**CAR 3:0;DC**

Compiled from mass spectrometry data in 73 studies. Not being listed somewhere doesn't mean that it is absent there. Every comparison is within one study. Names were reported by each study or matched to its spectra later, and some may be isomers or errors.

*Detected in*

blood plasma (Homo sapiens) [7 studies]
liver (Mus musculus) [7 studies]
urine (Homo sapiens) [5 studies]
blood plasma (Mus musculus) [5 studies]
heart (Mus musculus) [5 studies]
gastrocnemius muscle (Mus musculus) [4 studies]
lung (Mus musculus) [3 studies]
feces (Mus musculus) [3 studies]
blood serum (Mus musculus) [3 studies]
skeletal muscle (Bos taurus) [2 studies]
breast cancer cell lines (Homo sapiens) [2 studies]
kidney cancer cell lines (Homo sapiens) [2 studies]
liver cancer cell lines (Homo sapiens) [2 studies]
prostate cancer cell lines (Homo sapiens) [2 studies]
liver (Homo sapiens) [2 studies]
cerebrospinal fluid (Homo sapiens) [2 studies]
feces (Homo sapiens) [2 studies]
kidney (Mus musculus) [2 studies]
colon contents (Mus musculus) [2 studies]
cecal contents (Mus musculus) [2 studies]
blood plasma (Rattus norvegicus) [2 studies]
hippocampus (Rattus norvegicus) [2 studies]
right ventricle (Rattus norvegicus) [2 studies]
embryo (Danio rerio) [1 study]
autonomic ganglia cancer cell lines (Homo sapiens) [1 study]
biliary tract cancer cell lines (Homo sapiens) [1 study]
bone cancer cell lines (Homo sapiens) [1 study]
central nervous system cancer cell lines (Homo sapiens) [1 study]
endometrium cancer cell lines (Homo sapiens) [1 study]
haematopoietic and lymphoid cancer cell lines (Homo sapiens) [1 study]
large intestine cancer cell lines (Homo sapiens) [1 study]
lung cancer cell lines (Homo sapiens) [1 study]
esophagus cancer cell lines (Homo sapiens) [1 study]
ovary cancer cell lines (Homo sapiens) [1 study]
pancreas cancer cell lines (Homo sapiens) [1 study]
pleura cancer cell lines (Homo sapiens) [1 study]
salivary gland cancer cell lines (Homo sapiens) [1 study]
skin cancer cell lines (Homo sapiens) [1 study]
soft tissue cancer cell lines (Homo sapiens) [1 study]
stomach cancer cell lines (Homo sapiens) [1 study]
thyroid cancer cells (Homo sapiens) [1 study]
upper aerodigestive tract cancer cell lines (Homo sapiens) [1 study]
urinary tract cancer cells (Homo sapiens) [1 study]
scalp (Homo sapiens) [1 study]
AML cell lines (Homo sapiens) [1 study]
B-cell ALL cell lines (Homo sapiens) [1 study]
B-cell lymphoma cell lines (Homo sapiens) [1 study]
CML cell lines (Homo sapiens) [1 study]
Ewing sarcoma cell lines (Homo sapiens) [1 study]
T-cell ALL cell lines (Homo sapiens) [1 study]
T-cell lymphoma cell lines (Homo sapiens) [1 study]
bile duct cancer cell lines (Homo sapiens) [1 study]
chondrosarcoma cell lines (Homo sapiens) [1 study]
colorectal cancer cell lines (Homo sapiens) [1 study]
endometrial cancer cell lines (Homo sapiens) [1 study]
esophageal cancer cell lines (Homo sapiens) [1 study]
glioma cells (Homo sapiens) [1 study]
other leukemia cell lines (Homo sapiens) [1 study]
NSCLC cell lines (Homo sapiens) [1 study]
small cell lung cancer cells (Homo sapiens) [1 study]
diffuse large B-cell lymphoma cell lines (Homo sapiens) [1 study]
Hodgkin lymphoma cell lines (Homo sapiens) [1 study]
medulloblastoma cell lines (Homo sapiens) [1 study]
melanoma cell lines (Homo sapiens) [1 study]
mesothelioma cell lines (Homo sapiens) [1 study]
multiple myeloma cells (Homo sapiens) [1 study]
neuroblastoma cell lines (Homo sapiens) [1 study]
osteosarcoma cell lines (Homo sapiens) [1 study]
ovarian cancer cell lines (Homo sapiens) [1 study]
pancreatic cancer cell lines (Homo sapiens) [1 study]
blood serum (Homo sapiens) [1 study]
HK-2 cells (Homo sapiens) [1 study]
786-O cells (Homo sapiens) [1 study]
786-M1A cells (Homo sapiens) [1 study]
786-M2A cells (Homo sapiens) [1 study]
thyroid (Homo sapiens) [1 study]
fallopian tube epithelial cells (Homo sapiens) [1 study]
ovarian cancer cells (Homo sapiens) [1 study]
left ventricle (Homo sapiens) [1 study]
BT-474 cells (Homo sapiens) [1 study]
lung tumor (Homo sapiens) [1 study]
clear cell renal cell carcinoma (Homo sapiens) [1 study]
kidney (Homo sapiens) [1 study]
bone marrow (Mus musculus) [1 study]
blood (Mus musculus) [1 study]
blood plasma (Mus musculus with Plasmodium chabaudi) [1 study]
heart ventricle (Mus musculus) [1 study]
colon (Mus musculus) [1 study]
skeletal muscle (tibialis anterior) (Mus musculus) [1 study]
skeletal muscle (upper arm) (Mus musculus) [1 study]
4T1 cells (Mus musculus) [1 study]
cecum (Mus musculus with Escherichia coli) [1 study]
cecum (Mus musculus) [1 study]
mesenchymal stem cells (Mus musculus) [1 study]
colon mucosa (Mus musculus) [1 study]
stomach contents (Mus musculus) [1 study]
proximal small intestine contents (Mus musculus) [1 study]
mid small intestine contents (Mus musculus) [1 study]
distal small intestine contents (Mus musculus) [1 study]
feces (Mus musculus with Limosilactobacillus reuteri) [1 study]
rumen fluid (Ovis aries) [1 study]
cortex (Rattus norvegicus) [1 study]
hypothalamus (Rattus norvegicus) [1 study]
gastrocnemius muscle (Rattus norvegicus) [1 study]
skeletal muscle (vastus lateralis) (Rattus norvegicus) [1 study]
heart (Rattus norvegicus) [1 study]
kidney (Rattus norvegicus) [1 study]
adrenal gland (Rattus norvegicus) [1 study]
colon (Rattus norvegicus) [1 study]
spleen (Rattus norvegicus) [1 study]
ovary (Rattus norvegicus) [1 study]
lung (Rattus norvegicus) [1 study]
small intestine (Rattus norvegicus) [1 study]
liver (Rattus norvegicus) [1 study]
brown adipose tissue (Rattus norvegicus) [1 study]
white adipose tissue (Rattus norvegicus) [1 study]
vena cava (Rattus norvegicus) [1 study]
small intestine lumen (microbial community with Homo sapiens) [1 study]
stool (microbial community with Homo sapiens) [1 study]
feces (microbial community with Homo sapiens) [1 study]

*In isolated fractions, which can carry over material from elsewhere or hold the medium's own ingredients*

endometrial mesenchymal stem cells, culture medium (Homo sapiens) [1 study]
heart interstitial fluid, interstitial fluid (Mus musculus) [1 study]
kidney interstitial fluid, interstitial fluid (Mus musculus) [1 study]
liver interstitial fluid, interstitial fluid (Mus musculus) [1 study]
lung interstitial fluid, interstitial fluid (Mus musculus) [1 study]
mesenchymal stem cells, cytosol (Mus musculus) [1 study]
mesenchymal stem cells, mitochondria (Mus musculus) [1 study]

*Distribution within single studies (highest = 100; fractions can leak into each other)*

Mus musculus: heart 100, liver 22, kidney 18, lung 13
Mus musculus: heart interstitial fluid interstitial fluid 100, liver interstitial fluid interstitial fluid 21, kidney interstitial fluid interstitial fluid 11, lung interstitial fluid interstitial fluid 7
Homo sapiens: 786-O cells 100, 786-M1A cells 69, 786-M2A cells 63, HK-2 cells 12

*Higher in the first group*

human 786-M1A clear cell renal carcinoma metastatic cells cultured in Plasmax with 2.5% FBS vs human HK2 renal proximal tubule epithelial cells cultured in Plasmax with 2.5% FBS; 786-M1A ccRCC cells vs HK2 renal epithelial cells: 8.9-fold (n=12)
human 786-M2A clear cell renal carcinoma metastatic cells cultured in Plasmax with 2.5% FBS vs human HK2 renal proximal tubule epithelial cells cultured in Plasmax with 2.5% FBS; 786-M2A ccRCC cells vs HK2 renal epithelial cells: 8.1-fold (n=12)
human 786-O clear cell renal carcinoma cells cultured in Plasmax with 2.5% FBS vs human HK2 renal proximal tubule epithelial cells cultured in Plasmax with 2.5% FBS; 786-O ccRCC cells vs HK2 renal epithelial cells: 13-fold (n=12)
plasma of young adult volunteers; immediately after 90-minute run vs before run: 2.1-fold (n=19)
plasma of young adult volunteers; 60 min after 90-minute run vs before run: 4.3-fold (n=19)
human BT-474 breast cancer cells; 5 uM TVB-2640 (24 h) vs DMSO control: 17-fold (n=3)
human BT-474 breast cancer cells; 5 uM TVB-3166 (24 h) vs DMSO control: 8.5-fold (n=3)
right ventricular free wall of adult male rats; SC144 vs vehicle, both in monocrotaline rats: 1.7-fold (n=10)

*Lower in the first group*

serum of male C57BL/6 STAM-model mice at 7 weeks of age; STZ plus high-fat diet (STAM) vs control at 7 weeks of age: 1.7-fold (n=5)
serum of male C57BL/6 STAM-model mice at 10 weeks of age; STZ plus high-fat diet (STAM) vs control at 10 weeks of age: 1.6-fold (n=5)
heart ventricle of male mice; Rev-erbα/β cardiomyocyte knockout vs wild type, both on chow diet: 4.5-fold (n=3)
heart ventricle of male mice; Rev-erbα/β cardiomyocyte knockout vs wild type, both on high-fat high-sucrose diet: 2.4-fold (n=3)
liver of adult female NSG mice; Fasnall (15 min) vs control: 1.7-fold (n=3)
liver of adult female NSG mice; Fasnall (1 h) vs control: 1.6-fold (n=3)
right ventricular free wall of adult male rats; monocrotaline with vehicle vs control: 2-fold (n=10)

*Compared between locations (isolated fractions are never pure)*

Homo sapiens; ccRCC tumour vs adjacent normal kidney, both sampled intraoperatively in vivo: 3.7-fold lower (n=5)
Mus musculus; kidney vs heart: 7.6-fold lower (n=8)
Mus musculus interstitial fluid; kidney vs heart interstitial fluid: 11-fold lower (n=8)
Mus musculus; liver vs heart: 4.5-fold lower (n=8)
Mus musculus interstitial fluid; liver vs heart interstitial fluid: 5.8-fold lower (n=8)
Mus musculus; lung vs heart: 7-fold lower (n=7)
Mus musculus interstitial fluid; lung vs heart interstitial fluid: 11-fold lower (n=8)